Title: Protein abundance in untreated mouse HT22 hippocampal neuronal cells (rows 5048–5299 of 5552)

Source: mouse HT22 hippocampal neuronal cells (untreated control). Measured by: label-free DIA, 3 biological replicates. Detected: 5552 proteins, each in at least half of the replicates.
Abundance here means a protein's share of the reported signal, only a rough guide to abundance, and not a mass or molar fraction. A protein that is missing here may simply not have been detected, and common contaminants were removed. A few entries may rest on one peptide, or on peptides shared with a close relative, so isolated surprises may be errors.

{"rank": 5048, "gene": "Atg4a", "accession": "Q8C9S8", "share (ppm)": 3.6, "detected_in": "2/3"}
{"rank": 5049, "gene": "Nsd3", "accession": "Q6P2L6", "share (ppm)": 3.6, "detected_in": "2/3"}
{"rank": 5050, "gene": "Nol7", "accession": "Q9D7Z3", "share (ppm)": 3.6, "detected_in": "2/3"}
{"rank": 5051, "gene": "Zfand2b", "accession": "Q91X58", "share (ppm)": 3.6, "detected_in": "2/3"}
{"rank": 5052, "gene": "Diaph3", "accession": "Q9Z207", "share (ppm)": 3.6, "detected_in": "2/3"}
{"rank": 5053, "gene": "Cmss1", "accession": "Q9CZT6", "share (ppm)": 3.6, "detected_in": "2/3"}
{"rank": 5054, "gene": "Ift27", "accession": "Q9D0P8", "share (ppm)": 3.6, "detected_in": "2/3"}
{"rank": 5055, "gene": "Gle1", "accession": "Q8R322", "share (ppm)": 3.6, "detected_in": "2/3"}
{"rank": 5056, "gene": "Mnat1", "accession": "P51949", "share (ppm)": 3.6, "detected_in": "2/3"}
{"rank": 5057, "gene": "Dis3l", "accession": "Q8C0S1", "share (ppm)": 3.6, "detected_in": "2/3"}
{"rank": 5058, "gene": "Igf1r", "accession": "Q60751", "share (ppm)": 3.6, "detected_in": "2/3"}
{"rank": 5059, "gene": "Paat", "accession": "Q9D2Q3", "share (ppm)": 3.6, "detected_in": "2/3"}
{"rank": 5060, "gene": "Hsd3b7", "accession": "Q9EQC1", "share (ppm)": 3.5, "detected_in": "2/3"}
{"rank": 5061, "gene": "Epb41l5", "accession": "Q8BGS1", "share (ppm)": 3.5, "detected_in": "2/3"}
{"rank": 5062, "gene": "Commd4", "accession": "Q9CQ02", "share (ppm)": 3.5, "detected_in": "2/3"}
{"rank": 5063, "gene": "Tmem127", "accession": "Q8BGP5", "share (ppm)": 3.5, "detected_in": "3/3"}
{"rank": 5064, "gene": "Armcx1", "accession": "Q9CX83", "share (ppm)": 3.5, "detected_in": "2/3"}
{"rank": 5065, "gene": "Lrrc58", "accession": "Q3UGP9", "share (ppm)": 3.5, "detected_in": "2/3"}
{"rank": 5066, "gene": "Sdad1", "accession": "Q80UZ2", "share (ppm)": 3.5, "detected_in": "2/3"}
{"rank": 5067, "gene": "Esco2", "accession": "Q8CIB9", "share (ppm)": 3.5, "detected_in": "2/3"}
{"rank": 5068, "gene": "Coq7", "accession": "P97478", "share (ppm)": 3.5, "detected_in": "3/3"}
{"rank": 5069, "gene": "Gga3", "accession": "Q8BMI3", "share (ppm)": 3.5, "detected_in": "2/3"}
{"rank": 5070, "gene": "Sfswap", "accession": "Q3USH5", "share (ppm)": 3.5, "detected_in": "2/3"}
{"rank": 5071, "gene": "Ero1b", "accession": "Q8R2E9", "share (ppm)": 3.5, "detected_in": "3/3"}
{"rank": 5072, "gene": "Igf2r", "accession": "Q07113", "share (ppm)": 3.5, "detected_in": "2/3"}
{"rank": 5073, "gene": "Ylpm1", "accession": "Q9R0I7", "share (ppm)": 3.5, "detected_in": "2/3"}
{"rank": 5074, "gene": "Sirt1", "accession": "Q923E4", "share (ppm)": 3.5, "detected_in": "2/3"}
{"rank": 5075, "gene": "Mkln1", "accession": "O89050", "share (ppm)": 3.5, "detected_in": "3/3"}
{"rank": 5076, "gene": "Srp19", "accession": "Q9D7A6", "share (ppm)": 3.5, "detected_in": "2/3"}
{"rank": 5077, "gene": "Paxip1", "accession": "Q6NZQ4", "share (ppm)": 3.5, "detected_in": "2/3"}
{"rank": 5078, "gene": "Mtf2", "accession": "Q02395", "share (ppm)": 3.5, "detected_in": "2/3"}
{"rank": 5079, "gene": "Xaf1", "accession": "Q5NBU8", "share (ppm)": 3.5, "detected_in": "2/3"}
{"rank": 5080, "gene": "Zbed3", "accession": "Q9D0L1", "share (ppm)": 3.5, "detected_in": "2/3"}
{"rank": 5081, "gene": "Trappc10", "accession": "Q3TLI0", "share (ppm)": 3.5, "detected_in": "2/3"}
{"rank": 5082, "gene": "Wdr59", "accession": "Q8C0M0", "share (ppm)": 3.5, "detected_in": "3/3"}
{"rank": 5083, "gene": "Acbd6", "accession": "Q9D061", "share (ppm)": 3.4, "detected_in": "2/3"}
{"rank": 5084, "gene": "Ldlrap1", "accession": "Q8C142", "share (ppm)": 3.4, "detected_in": "2/3"}
{"rank": 5085, "gene": "Zfp36l2", "accession": "P23949", "share (ppm)": 3.4, "detected_in": "2/3"}
{"rank": 5086, "gene": "Cmc2", "accession": "Q8K199", "share (ppm)": 3.4, "detected_in": "2/3"}
{"rank": 5087, "gene": "Spast", "accession": "Q9QYY8", "share (ppm)": 3.4, "detected_in": "2/3"}
{"rank": 5088, "gene": "Znhit6", "accession": "Q3UFB2", "share (ppm)": 3.4, "detected_in": "2/3"}
{"rank": 5089, "gene": "R3hcc1", "accession": "Q8BSI6", "share (ppm)": 3.4, "detected_in": "3/3"}
{"rank": 5090, "gene": "Snx8", "accession": "Q8CFD4", "share (ppm)": 3.4, "detected_in": "3/3"}
{"rank": 5091, "gene": "Ccdc117", "accession": "Q6PB51", "share (ppm)": 3.4, "detected_in": "2/3"}
{"rank": 5092, "gene": "Fgd1", "accession": "P52734", "share (ppm)": 3.4, "detected_in": "2/3"}
{"rank": 5093, "gene": "Mkrn2", "accession": "Q9ERV1", "share (ppm)": 3.4, "detected_in": "2/3"}
{"rank": 5094, "gene": "Cdk19", "accession": "Q8BWD8", "share (ppm)": 3.4, "detected_in": "3/3"}
{"rank": 5095, "gene": "Strn4", "accession": "P58404", "share (ppm)": 3.4, "detected_in": "2/3"}
{"rank": 5096, "gene": "Epn3", "accession": "Q91W69", "share (ppm)": 3.4, "detected_in": "3/3"}
{"rank": 5097, "gene": "Snx15", "accession": "Q91WE1", "share (ppm)": 3.4, "detected_in": "2/3"}
{"rank": 5098, "gene": "Tgoln1", "accession": "Q62313", "share (ppm)": 3.4, "detected_in": "2/3"}
{"rank": 5099, "gene": "Unc50", "accession": "Q9CQ61", "share (ppm)": 3.4, "detected_in": "2/3"}
{"rank": 5100, "gene": "Ciao3", "accession": "Q7TMW6", "share (ppm)": 3.4, "detected_in": "2/3"}
{"rank": 5101, "gene": "Knl1", "accession": "Q66JQ7", "share (ppm)": 3.4, "detected_in": "2/3"}
{"rank": 5102, "gene": "Stk38l", "accession": "Q7TSE6", "share (ppm)": 3.4, "detected_in": "2/3"}
{"rank": 5103, "gene": "Phf21a", "accession": "Q6ZPK0", "share (ppm)": 3.3, "detected_in": "3/3"}
{"rank": 5104, "gene": "Znf512", "accession": "Q69Z99", "share (ppm)": 3.3, "detected_in": "2/3"}
{"rank": 5105, "gene": "Chchd4", "accession": "Q8VEA4", "share (ppm)": 3.3, "detected_in": "2/3"}
{"rank": 5106, "gene": "Foxp1", "accession": "P58462", "share (ppm)": 3.3, "detected_in": "3/3"}
{"rank": 5107, "gene": "Daxx", "accession": "O35613", "share (ppm)": 3.3, "detected_in": "2/3"}
{"rank": 5108, "gene": "Mdm2", "accession": "P23804", "share (ppm)": 3.3, "detected_in": "2/3"}
{"rank": 5109, "gene": "Sgcb", "accession": "P82349", "share (ppm)": 3.3, "detected_in": "2/3"}
{"rank": 5110, "gene": "Rcbtb2", "accession": "Q99LJ7", "share (ppm)": 3.3, "detected_in": "3/3"}
{"rank": 5111, "gene": "Mvb12b", "accession": "Q6KAU4", "share (ppm)": 3.3, "detected_in": "3/3"}
{"rank": 5112, "gene": "Sco1", "accession": "Q5SUC9", "share (ppm)": 3.3, "detected_in": "3/3"}
{"rank": 5113, "gene": "Rgl2", "accession": "Q61193", "share (ppm)": 3.3, "detected_in": "2/3"}
{"rank": 5114, "gene": "Hexim2", "accession": "Q3TVI4", "share (ppm)": 3.3, "detected_in": "2/3"}
{"rank": 5115, "gene": "Senp7", "accession": "Q8BUH8", "share (ppm)": 3.3, "detected_in": "2/3"}
{"rank": 5116, "gene": "Khdc4", "accession": "Q3TCX3", "share (ppm)": 3.3, "detected_in": "2/3"}
{"rank": 5117, "gene": "Mettl3", "accession": "Q8C3P7", "share (ppm)": 3.3, "detected_in": "2/3"}
{"rank": 5118, "gene": "Pym1", "accession": "Q8CHP5", "share (ppm)": 3.3, "detected_in": "2/3"}
{"rank": 5119, "gene": "Slx9", "accession": "P58468", "share (ppm)": 3.3, "detected_in": "2/3"}
{"rank": 5120, "gene": "Wdr33", "accession": "Q8K4P0", "share (ppm)": 3.3, "detected_in": "2/3"}
{"rank": 5121, "gene": "Alas1", "accession": "Q8VC19", "share (ppm)": 3.3, "detected_in": "3/3"}
{"rank": 5122, "gene": "Nsmaf", "accession": "O35242", "share (ppm)": 3.3, "detected_in": "3/3"}
{"rank": 5123, "gene": "Vps37a", "accession": "Q8CHS8", "share (ppm)": 3.3, "detected_in": "3/3"}
{"rank": 5124, "gene": "Mthfsd", "accession": "Q3URQ7", "share (ppm)": 3.3, "detected_in": "2/3"}
{"rank": 5125, "gene": "Yeats2", "accession": "Q3TUF7", "share (ppm)": 3.2, "detected_in": "2/3"}
{"rank": 5126, "gene": "Phykpl", "accession": "Q8R1K4", "share (ppm)": 3.2, "detected_in": "2/3"}
{"rank": 5127, "gene": "Rell1", "accession": "Q8K2J7", "share (ppm)": 3.2, "detected_in": "2/3"}
{"rank": 5128, "gene": "Runx1t1", "accession": "Q61909", "share (ppm)": 3.2, "detected_in": "2/3"}
{"rank": 5129, "gene": "Mgme1", "accession": "Q9CXC3", "share (ppm)": 3.2, "detected_in": "3/3"}
{"rank": 5130, "gene": "Rras", "accession": "P10833", "share (ppm)": 3.2, "detected_in": "3/3"}
{"rank": 5131, "gene": "Rab3a", "accession": "P63011", "share (ppm)": 3.2, "detected_in": "3/3"}
{"rank": 5132, "gene": "Cep41", "accession": "Q99NF3", "share (ppm)": 3.2, "detected_in": "2/3"}
{"rank": 5133, "gene": "Rint1", "accession": "Q8BZ36", "share (ppm)": 3.2, "detected_in": "3/3"}
{"rank": 5134, "gene": "Acot8", "accession": "P58137", "share (ppm)": 3.2, "detected_in": "2/3"}
{"rank": 5135, "gene": "Dusp12", "accession": "Q9D0T2", "share (ppm)": 3.2, "detected_in": "2/3"}
{"rank": 5136, "gene": "Kxd1", "accession": "Q80XH1", "share (ppm)": 3.2, "detected_in": "2/3"}
{"rank": 5137, "gene": "Rnf31", "accession": "Q924T7", "share (ppm)": 3.2, "detected_in": "2/3"}
{"rank": 5138, "gene": "Dtwd1", "accession": "Q9D8U7", "share (ppm)": 3.2, "detected_in": "3/3"}
{"rank": 5139, "gene": "Tmem67", "accession": "Q8BR76", "share (ppm)": 3.2, "detected_in": "2/3"}
{"rank": 5140, "gene": "Eola1", "accession": "Q9D1F3", "share (ppm)": 3.2, "detected_in": "2/3"}
{"rank": 5141, "gene": "Kdm5c", "accession": "P41230", "share (ppm)": 3.2, "detected_in": "2/3"}
{"rank": 5142, "gene": "Gspt2", "accession": "Q149F3", "share (ppm)": 3.2, "detected_in": "2/3"}
{"rank": 5143, "gene": "Naa16", "accession": "Q9DBB4", "share (ppm)": 3.2, "detected_in": "3/3"}
{"rank": 5144, "gene": "Zbed6", "accession": "D2EAC2", "share (ppm)": 3.2, "detected_in": "2/3"}
{"rank": 5145, "gene": "Scaf8", "accession": "Q6DID3", "share (ppm)": 3.1, "detected_in": "2/3"}
{"rank": 5146, "gene": "Brca1", "accession": "P48754", "share (ppm)": 3.1, "detected_in": "2/3"}
{"rank": 5147, "gene": "Ripk2", "accession": "P58801", "share (ppm)": 3.1, "detected_in": "2/3"}
{"rank": 5148, "gene": "Foxo3", "accession": "Q9WVH4", "share (ppm)": 3.1, "detected_in": "2/3"}
{"rank": 5149, "gene": "Polr3f", "accession": "Q921X6", "share (ppm)": 3.1, "detected_in": "2/3"}
{"rank": 5150, "gene": "Scmh1", "accession": "Q8K214", "share (ppm)": 3.1, "detected_in": "2/3"}
{"rank": 5151, "gene": "Irs1", "accession": "P35569", "share (ppm)": 3.1, "detected_in": "2/3"}
{"rank": 5152, "gene": "Fbxl20", "accession": "Q9CZV8", "share (ppm)": 3.1, "detected_in": "3/3"}
{"rank": 5153, "gene": "Nab1", "accession": "Q61122", "share (ppm)": 3.1, "detected_in": "2/3"}
{"rank": 5154, "gene": "Lmo4", "accession": "P61969", "share (ppm)": 3.1, "detected_in": "2/3"}
{"rank": 5155, "gene": "Rab30", "accession": "Q923S9", "share (ppm)": 3.1, "detected_in": "2/3"}
{"rank": 5156, "gene": "Larp4", "accession": "Q8BWW4", "share (ppm)": 3.1, "detected_in": "2/3"}
{"rank": 5157, "gene": "Fndc3a", "accession": "Q8BX90", "share (ppm)": 3.1, "detected_in": "3/3"}
{"rank": 5158, "gene": "Cps1", "accession": "Q8C196", "share (ppm)": 3.1, "detected_in": "2/3"}
{"rank": 5159, "gene": "Szt2", "accession": "A2A9C3", "share (ppm)": 3.1, "detected_in": "3/3"}
{"rank": 5160, "gene": "Cenpi", "accession": "Q8K1K4", "share (ppm)": 3.1, "detected_in": "2/3"}
{"rank": 5161, "gene": "Exd2", "accession": "Q8VEG4", "share (ppm)": 3.1, "detected_in": "3/3"}
{"rank": 5162, "gene": "Myo9a", "accession": "Q8C170", "share (ppm)": 3.1, "detected_in": "3/3"}
{"rank": 5163, "gene": "Ppp1r14b", "accession": "Q62084", "share (ppm)": 3.1, "detected_in": "2/3"}
{"rank": 5164, "gene": "Zbtb20", "accession": "Q8K0L9", "share (ppm)": 3.1, "detected_in": "2/3"}
{"rank": 5165, "gene": "Nosip", "accession": "Q9D6T0", "share (ppm)": 3.1, "detected_in": "2/3"}
{"rank": 5166, "gene": "Pts", "accession": "Q9R1Z7", "share (ppm)": 3.1, "detected_in": "2/3"}
{"rank": 5167, "gene": "Mob4", "accession": "Q6PEB6", "share (ppm)": 3.1, "detected_in": "2/3"}
{"rank": 5168, "gene": "Rabggtb", "accession": "P53612", "share (ppm)": 3.1, "detected_in": "2/3"}
{"rank": 5169, "gene": "Casp9", "accession": "Q8C3Q9", "share (ppm)": 3.1, "detected_in": "2/3"}
{"rank": 5170, "gene": "Rpp25l", "accession": "Q99JH1", "share (ppm)": 3.1, "detected_in": "2/3"}
{"rank": 5171, "gene": "Ahr", "accession": "P30561", "share (ppm)": 3.1, "detected_in": "2/3"}
{"rank": 5172, "gene": "Gmeb1", "accession": "Q9JL60", "share (ppm)": 3, "detected_in": "2/3"}
{"rank": 5173, "gene": "Ttll13", "accession": "A4Q9F6", "share (ppm)": 3, "detected_in": "2/3"}
{"rank": 5174, "gene": "Pex13", "accession": "Q9D0K1", "share (ppm)": 3, "detected_in": "2/3"}
{"rank": 5175, "gene": "Lmbrd2", "accession": "Q8C561", "share (ppm)": 3, "detected_in": "2/3"}
{"rank": 5176, "gene": "Samd4b", "accession": "Q80XS6", "share (ppm)": 3, "detected_in": "3/3"}
{"rank": 5177, "gene": "Pomgnt2", "accession": "Q8BW41", "share (ppm)": 3, "detected_in": "2/3"}
{"rank": 5178, "gene": "Aasdhppt", "accession": "Q9CQF6", "share (ppm)": 3, "detected_in": "2/3"}
{"rank": 5179, "gene": "Rbm34", "accession": "Q8C5L7", "share (ppm)": 3, "detected_in": "2/3"}
{"rank": 5180, "gene": "Aptx", "accession": "Q7TQC5", "share (ppm)": 3, "detected_in": "2/3"}
{"rank": 5181, "gene": "Zswim8", "accession": "Q3UHH1", "share (ppm)": 3, "detected_in": "2/3"}
{"rank": 5182, "gene": "Rbck1", "accession": "Q9WUB0", "share (ppm)": 3, "detected_in": "2/3"}
{"rank": 5183, "gene": "Loxl1", "accession": "P97873", "share (ppm)": 3, "detected_in": "3/3"}
{"rank": 5184, "gene": "Atp2c1", "accession": "Q80XR2", "share (ppm)": 3, "detected_in": "2/3"}
{"rank": 5185, "gene": "Arfrp1", "accession": "Q8BXL7", "share (ppm)": 3, "detected_in": "3/3"}
{"rank": 5186, "gene": "Ino80c", "accession": "Q8BHA0", "share (ppm)": 3, "detected_in": "2/3"}
{"rank": 5187, "gene": "Dohh", "accession": "Q99LN9", "share (ppm)": 3, "detected_in": "2/3"}
{"rank": 5188, "gene": "Cdkn1b", "accession": "P46414", "share (ppm)": 3, "detected_in": "2/3"}
{"rank": 5189, "gene": "Mtfr2", "accession": "Q8VED8", "share (ppm)": 3, "detected_in": "2/3"}
{"rank": 5190, "gene": "Ssna1", "accession": "Q9JJ94", "share (ppm)": 3, "detected_in": "2/3"}
{"rank": 5191, "gene": "Lamb2", "accession": "Q61292", "share (ppm)": 3, "detected_in": "2/3"}
{"rank": 5192, "gene": "Zmat1", "accession": "Q3V0C1", "share (ppm)": 3, "detected_in": "2/3"}
{"rank": 5193, "gene": "Patl1", "accession": "Q3TC46", "share (ppm)": 3, "detected_in": "2/3"}
{"rank": 5194, "gene": "Klhl26", "accession": "Q8BGY4", "share (ppm)": 2.9, "detected_in": "3/3"}
{"rank": 5195, "gene": "Bola3", "accession": "Q8CEI1", "share (ppm)": 2.9, "detected_in": "3/3"}
{"rank": 5196, "gene": "Wdr53", "accession": "Q9DB94", "share (ppm)": 2.9, "detected_in": "2/3"}
{"rank": 5197, "gene": "Rgs19", "accession": "Q9CX84", "share (ppm)": 2.9, "detected_in": "2/3"}
{"rank": 5198, "gene": "Vezt", "accession": "Q3ZK22", "share (ppm)": 2.9, "detected_in": "2/3"}
{"rank": 5199, "gene": "Ubac1", "accession": "Q8VDI7", "share (ppm)": 2.9, "detected_in": "2/3"}
{"rank": 5200, "gene": "Hps3", "accession": "Q91VB4", "share (ppm)": 2.9, "detected_in": "3/3"}
{"rank": 5201, "gene": "Eno2", "accession": "P17183", "share (ppm)": 2.9, "detected_in": "2/3"}
{"rank": 5202, "gene": "Ss18", "accession": "Q62280", "share (ppm)": 2.9, "detected_in": "2/3"}
{"rank": 5203, "gene": "Tmem42", "accession": "Q9CR22", "share (ppm)": 2.9, "detected_in": "2/3"}
{"rank": 5204, "gene": "Hemk2", "accession": "Q6SKR2", "share (ppm)": 2.9, "detected_in": "2/3"}
{"rank": 5205, "gene": "Ckap2l", "accession": "Q7TS74", "share (ppm)": 2.9, "detected_in": "2/3"}
{"rank": 5206, "gene": "Aamdc", "accession": "Q8R0P4", "share (ppm)": 2.9, "detected_in": "2/3"}
{"rank": 5207, "gene": "Stard3", "accession": "Q61542", "share (ppm)": 2.9, "detected_in": "2/3"}
{"rank": 5208, "gene": "Polr2d", "accession": "Q9D7M8", "share (ppm)": 2.9, "detected_in": "3/3"}
{"rank": 5209, "gene": "Pacs2", "accession": "Q3V3Q7", "share (ppm)": 2.9, "detected_in": "2/3"}
{"rank": 5210, "gene": "Zmiz1", "accession": "Q6P1E1", "share (ppm)": 2.9, "detected_in": "3/3"}
{"rank": 5211, "gene": "Itprid2", "accession": "Q922B9", "share (ppm)": 2.9, "detected_in": "2/3"}
{"rank": 5212, "gene": "Relb", "accession": "Q04863", "share (ppm)": 2.9, "detected_in": "2/3"}
{"rank": 5213, "gene": "Ccdc9", "accession": "Q8VC31", "share (ppm)": 2.9, "detected_in": "2/3"}
{"rank": 5214, "gene": "Tprn", "accession": "A2AI08", "share (ppm)": 2.9, "detected_in": "2/3"}
{"rank": 5215, "gene": "Eif1ax", "accession": "Q8BMJ3", "share (ppm)": 2.8, "detected_in": "2/3"}
{"rank": 5216, "gene": "Mindy1", "accession": "Q76LS9", "share (ppm)": 2.8, "detected_in": "2/3"}
{"rank": 5217, "gene": "Msln", "accession": "Q61468", "share (ppm)": 2.8, "detected_in": "2/3"}
{"rank": 5218, "gene": "Rgl3", "accession": "Q3UYI5", "share (ppm)": 2.8, "detected_in": "2/3"}
{"rank": 5219, "gene": "Mif4gd", "accession": "Q3UBZ5", "share (ppm)": 2.8, "detected_in": "3/3"}
{"rank": 5220, "gene": "Paip2b", "accession": "Q91W45", "share (ppm)": 2.8, "detected_in": "3/3"}
{"rank": 5221, "gene": "Tbc1d31", "accession": "Q6NXY1", "share (ppm)": 2.8, "detected_in": "2/3"}
{"rank": 5222, "gene": "Nsmce3", "accession": "Q9CPR8", "share (ppm)": 2.8, "detected_in": "2/3"}
{"rank": 5223, "gene": "Pyroxd1", "accession": "Q3TMV7", "share (ppm)": 2.8, "detected_in": "2/3"}
{"rank": 5224, "gene": "Arid4b", "accession": "A2CG63", "share (ppm)": 2.8, "detected_in": "2/3"}
{"rank": 5225, "gene": "Clk1", "accession": "P22518", "share (ppm)": 2.8, "detected_in": "3/3"}
{"rank": 5226, "gene": "Tmem259", "accession": "Q8CIV2", "share (ppm)": 2.8, "detected_in": "2/3"}
{"rank": 5227, "gene": "Sp1", "accession": "O89090", "share (ppm)": 2.8, "detected_in": "2/3"}
{"rank": 5228, "gene": "Wdfy1", "accession": "E9Q4P1", "share (ppm)": 2.8, "detected_in": "3/3"}
{"rank": 5229, "gene": "Rgp1", "accession": "Q8BHT7", "share (ppm)": 2.8, "detected_in": "2/3"}
{"rank": 5230, "gene": "Lrrc14", "accession": "Q8VC16", "share (ppm)": 2.8, "detected_in": "2/3"}
{"rank": 5231, "gene": "Uckl1", "accession": "Q91YL3", "share (ppm)": 2.8, "detected_in": "2/3"}
{"rank": 5232, "gene": "Phyhd1", "accession": "Q9DB26", "share (ppm)": 2.8, "detected_in": "2/3"}
{"rank": 5233, "gene": "N4bp1", "accession": "Q6A037", "share (ppm)": 2.8, "detected_in": "2/3"}
{"rank": 5234, "gene": "Mnt", "accession": "O08789", "share (ppm)": 2.8, "detected_in": "2/3"}
{"rank": 5235, "gene": "Sfr1", "accession": "Q8BP27", "share (ppm)": 2.8, "detected_in": "2/3"}
{"rank": 5236, "gene": "Ptprd", "accession": "Q64487", "share (ppm)": 2.8, "detected_in": "2/3"}
{"rank": 5237, "gene": "Bmpr1a", "accession": "P36895", "share (ppm)": 2.8, "detected_in": "3/3"}
{"rank": 5238, "gene": "Sppl2b", "accession": "Q3TD49", "share (ppm)": 2.8, "detected_in": "3/3"}
{"rank": 5239, "gene": "Bcl10", "accession": "Q9Z0H7", "share (ppm)": 2.7, "detected_in": "2/3"}
{"rank": 5240, "gene": "Psmc3ip", "accession": "O35047", "share (ppm)": 2.7, "detected_in": "2/3"}
{"rank": 5241, "gene": "Prkce", "accession": "P16054", "share (ppm)": 2.7, "detected_in": "2/3"}
{"rank": 5242, "gene": "Slain2", "accession": "Q8CI08", "share (ppm)": 2.7, "detected_in": "2/3"}
{"rank": 5243, "gene": "Tmem63a", "accession": "Q91YT8", "share (ppm)": 2.7, "detected_in": "3/3"}
{"rank": 5244, "gene": "Gtf2e2", "accession": "Q9D902", "share (ppm)": 2.7, "detected_in": "2/3"}
{"rank": 5245, "gene": "Hps5", "accession": "P59438", "share (ppm)": 2.7, "detected_in": "2/3"}
{"rank": 5246, "gene": "Tmbim6", "accession": "Q9D2C7", "share (ppm)": 2.7, "detected_in": "2/3"}
{"rank": 5247, "gene": "Rbm4b", "accession": "Q8VE92", "share (ppm)": 2.7, "detected_in": "2/3"}
{"rank": 5248, "gene": "F8a1", "accession": "Q00558", "share (ppm)": 2.7, "detected_in": "2/3"}
{"rank": 5249, "gene": "Iqsec1", "accession": "Q8R0S2", "share (ppm)": 2.7, "detected_in": "2/3"}
{"rank": 5250, "gene": "Saysd1", "accession": "Q8K190", "share (ppm)": 2.7, "detected_in": "2/3"}
{"rank": 5251, "gene": "Wwtr1", "accession": "Q9EPK5", "share (ppm)": 2.7, "detected_in": "2/3"}
{"rank": 5252, "gene": "Plekhh2", "accession": "Q8C115", "share (ppm)": 2.7, "detected_in": "2/3"}
{"rank": 5253, "gene": "Entpd5", "accession": "Q9WUZ9", "share (ppm)": 2.7, "detected_in": "2/3"}
{"rank": 5254, "gene": "Tsen54", "accession": "Q8C2A2", "share (ppm)": 2.7, "detected_in": "2/3"}
{"rank": 5255, "gene": "Suz12", "accession": "Q80U70", "share (ppm)": 2.7, "detected_in": "2/3"}
{"rank": 5256, "gene": "Nfatc3", "accession": "P97305", "share (ppm)": 2.7, "detected_in": "2/3"}
{"rank": 5257, "gene": "Nabp2", "accession": "Q8R2Y9", "share (ppm)": 2.7, "detected_in": "2/3"}
{"rank": 5258, "gene": "Fig4", "accession": "Q91WF7", "share (ppm)": 2.7, "detected_in": "2/3"}
{"rank": 5259, "gene": "Zmat2", "accession": "Q9CPW7", "share (ppm)": 2.7, "detected_in": "2/3"}
{"rank": 5260, "gene": "Castor1", "accession": "Q9CWQ8", "share (ppm)": 2.7, "detected_in": "3/3"}
{"rank": 5261, "gene": "Fggy", "accession": "A2AJL3", "share (ppm)": 2.7, "detected_in": "2/3"}
{"rank": 5262, "gene": "Slc25a28", "accession": "Q8R0Z5", "share (ppm)": 2.6, "detected_in": "2/3"}
{"rank": 5263, "gene": "Pde4dip", "accession": "Q80YT7", "share (ppm)": 2.6, "detected_in": "2/3"}
{"rank": 5264, "gene": "Pick1", "accession": "Q62083", "share (ppm)": 2.6, "detected_in": "2/3"}
{"rank": 5265, "gene": "Foxg1", "accession": "Q60987", "share (ppm)": 2.6, "detected_in": "2/3"}
{"rank": 5266, "gene": "Csnk1g1", "accession": "Q8BTH8", "share (ppm)": 2.6, "detected_in": "2/3"}
{"rank": 5267, "gene": "Nemf", "accession": "Q8CCP0", "share (ppm)": 2.6, "detected_in": "2/3"}
{"rank": 5268, "gene": "Ess2", "accession": "O70279", "share (ppm)": 2.6, "detected_in": "2/3"}
{"rank": 5269, "gene": "Fancg", "accession": "Q9EQR6", "share (ppm)": 2.6, "detected_in": "2/3"}
{"rank": 5270, "gene": "Wwp2", "accession": "Q9DBH0", "share (ppm)": 2.6, "detected_in": "2/3"}
{"rank": 5271, "gene": "Gpr107", "accession": "Q8BUV8", "share (ppm)": 2.6, "detected_in": "3/3"}
{"rank": 5272, "gene": "Med11", "accession": "Q9D8C6", "share (ppm)": 2.6, "detected_in": "2/3"}
{"rank": 5273, "gene": "Epn1", "accession": "Q80VP1", "share (ppm)": 2.6, "detected_in": "2/3"}
{"rank": 5274, "gene": "Klhl7", "accession": "Q8BUL5", "share (ppm)": 2.6, "detected_in": "2/3"}
{"rank": 5275, "gene": "Lin54", "accession": "Q571G4", "share (ppm)": 2.5, "detected_in": "2/3"}
{"rank": 5276, "gene": "Adnp2", "accession": "Q8CHC8", "share (ppm)": 2.5, "detected_in": "2/3"}
{"rank": 5277, "gene": "Usp48", "accession": "Q3V0C5", "share (ppm)": 2.5, "detected_in": "3/3"}
{"rank": 5278, "gene": "Mcl1", "accession": "P97287", "share (ppm)": 2.5, "detected_in": "2/3"}
{"rank": 5279, "gene": "Nup42", "accession": "Q8CIC2", "share (ppm)": 2.5, "detected_in": "2/3"}
{"rank": 5280, "gene": "Dcn", "accession": "P28654", "share (ppm)": 2.5, "detected_in": "2/3"}
{"rank": 5281, "gene": "Zbtb7a", "accession": "O88939", "share (ppm)": 2.5, "detected_in": "2/3"}
{"rank": 5282, "gene": "Nme7", "accession": "Q9QXL8", "share (ppm)": 2.5, "detected_in": "2/3"}
{"rank": 5283, "gene": "Lage3", "accession": "Q9CR70", "share (ppm)": 2.5, "detected_in": "2/3"}
{"rank": 5284, "gene": "Strbp", "accession": "Q91WM1", "share (ppm)": 2.5, "detected_in": "2/3"}
{"rank": 5285, "gene": "Ostm1", "accession": "Q8BGT0", "share (ppm)": 2.5, "detected_in": "2/3"}
{"rank": 5286, "gene": "Trappc5", "accession": "Q9CQA1", "share (ppm)": 2.5, "detected_in": "2/3"}
{"rank": 5287, "gene": "Tdrd7", "accession": "Q8K1H1", "share (ppm)": 2.5, "detected_in": "2/3"}
{"rank": 5288, "gene": "Pex39", "accession": "Q9D727", "share (ppm)": 2.5, "detected_in": "2/3"}
{"rank": 5289, "gene": "Camlg", "accession": "P49070", "share (ppm)": 2.5, "detected_in": "2/3"}
{"rank": 5290, "gene": "Sox4", "accession": "Q06831", "share (ppm)": 2.5, "detected_in": "2/3"}
{"rank": 5291, "gene": "Naip2", "accession": "Q9QUK4", "share (ppm)": 2.5, "detected_in": "2/3"}
{"rank": 5292, "gene": "Nck2", "accession": "O55033", "share (ppm)": 2.5, "detected_in": "2/3"}
{"rank": 5293, "gene": "Mms22l", "accession": "B1AUR6", "share (ppm)": 2.5, "detected_in": "2/3"}
{"rank": 5294, "gene": "Ift122", "accession": "Q6NWV3", "share (ppm)": 2.5, "detected_in": "2/3"}
{"rank": 5295, "gene": "Tcaf2", "accession": "Q921K8", "share (ppm)": 2.5, "detected_in": "3/3"}
{"rank": 5296, "gene": "Fsaf1", "accession": "Q8CIL4", "share (ppm)": 2.5, "detected_in": "2/3"}
{"rank": 5297, "gene": "Abr", "accession": "Q5SSL4", "share (ppm)": 2.5, "detected_in": "2/3"}
{"rank": 5298, "gene": "Bud23", "accession": "Q9CY21", "share (ppm)": 2.5, "detected_in": "2/3"}
{"rank": 5299, "gene": "Tmem131", "accession": "O70472", "share (ppm)": 2.5, "detected_in": "2/3"}